# Rattus norvegicus Krtcap2 – Dolichyl-diphosphooligosaccharide--protein glycosyltransferase subunit KCP2 [B2RZC9]

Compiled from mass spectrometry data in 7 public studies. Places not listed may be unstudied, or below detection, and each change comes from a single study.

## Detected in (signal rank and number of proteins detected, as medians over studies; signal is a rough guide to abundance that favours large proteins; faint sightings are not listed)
• primary hepatocytes [no. 880 of 2200 (1 study)]
• liver [no. 1700 of 2800 (3 studies, 630 to 4400)]
• spinal cord [no. 3600 of 5700 (2 studies, 2700 to 4500)]

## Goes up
• angiotumoroid (tumor cells plus microvascular fragments) vs tumor cell spheroid — angiotumoroids of primary rat breast tumor cells co-cultured with adipose-derived microvascular fragments in low-attachment culture vs spheroids of primary rat breast tumor cells grown in low-attachment culture — 1.7-fold (n=4)